== Saccharomyces cerevisiae COX20, Cytochrome c oxidase assembly protein COX20, mitochondrial ==

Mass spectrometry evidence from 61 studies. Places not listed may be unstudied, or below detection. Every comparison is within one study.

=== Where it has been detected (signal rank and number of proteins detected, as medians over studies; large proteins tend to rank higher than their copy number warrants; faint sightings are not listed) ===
- cultured cells: no. 1600 of 3500 (43 studies, middle half 1200 to 2100)
- colonies: no. 1700 of 2500 (1 study)

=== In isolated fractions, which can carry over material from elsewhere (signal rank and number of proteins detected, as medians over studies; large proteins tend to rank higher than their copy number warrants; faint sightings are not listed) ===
- cultured cells, mitochondria: no. 470 of 2700 (6 studies, 220 to 830)
- cultured cells, vacuolar membrane: no. 760 of 2600 (1 study)

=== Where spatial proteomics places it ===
- mitochondrion: yeast cells

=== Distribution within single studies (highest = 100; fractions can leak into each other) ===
- fractions of cultured cells: carbonate-washed membranes 100, ER membranes, Rtn1 immunoisolation 93, crude membranes 38, whole 24
- fractions of cultured cells: 3,000 g pellet 100, 1,000 g pellet 76, 6,000 g pellet 26

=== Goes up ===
- NatB catalytic subunit (naa20) knockout vs wild type, both in synthetic complete medium at 30 °C, in BY4741 yeast cells: 1.6x (n=4)
- 2 ug/ml tunicamycin (3 h) vs untreated, in whole-cell homogenate of Saccharomyces cerevisiae (strain SSY122) cells grown in SCD medium: 1.9x (n=3)
- ethanol vs glucose as carbon source, wild type, in Saccharomyces cerevisiae cells: 12x (n=4)
- oleate vs glucose as carbon source, in whole cells of Saccharomyces cerevisiae strain BY4741: 1.5x (n=4)

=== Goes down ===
- nitrogen limitation (C/N 30) vs carbon limitation, in Saccharomyces cerevisiae chemostat cultures at dilution rate 0.2 per hour: 1.5x (n=2)
- nitrogen limitation (C/N 50) vs carbon limitation, in Saccharomyces cerevisiae chemostat cultures at dilution rate 0.2 per hour: 2x (n=2)
- nitrogen limitation (C/N 115) vs carbon limitation, in Saccharomyces cerevisiae chemostat cultures at dilution rate 0.2 per hour: 2.1x (n=2)
- Hsf1 depletion with Msn2/Msn4 deletion vs wild type, at 37 °C for 60 min, in Saccharomyces cerevisiae cells: 2.1x (n=3)
- 2 h recovery vs YPE growth, wild type, in Saccharomyces cerevisiae cells: 1.8x (n=3)
- 10 h vs 0 h in sporulation medium, in diploid SK1 budding yeast cells: 1.5x (n=3)

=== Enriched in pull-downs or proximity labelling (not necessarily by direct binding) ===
- Mic60-PA pull-down vs untagged wild-type control, in Protein A affinity purifications from Saccharomyces cerevisiae mitochondria: 54x (n=4)
- Psd1-His vs untagged wild type, in Psd1-His containing complexes from mitochondria of Saccharomyces cerevisiae: 4.7x (n=4)
- intermembrane space APEX vs no APEX, wild type, in streptavidin pull-downs of biotinylated proteins from isolated mitochondria of Saccharomyces cerevisiae: quantified only in WT IMS-APEX (n=4)
- Aim11-HA pull-down vs empty vector, in anti-HA immunoprecipitates from isolated mitochondria of Saccharomyces cerevisiae: quantified only in Aim11-HA (n=2)

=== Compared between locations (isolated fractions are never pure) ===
- Elo3-isolated ER membranes vs whole cell lysate, in Saccharomyces cerevisiae cells expressing Elo3 bait grown in SCD complete medium: 6.1x higher (n=3)
- Rtn1-isolated ER membranes vs whole cell lysate, in Saccharomyces cerevisiae cells expressing Rtn1 bait grown in SCD complete medium: 5.3x higher (n=3)

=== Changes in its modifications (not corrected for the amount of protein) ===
- S142 phosphorylation (Q04935): 8 days of starvation vs exponential growth, both untreated, in Saccharomyces cerevisiae cells grown in SD medium: 3.6x higher (n=3)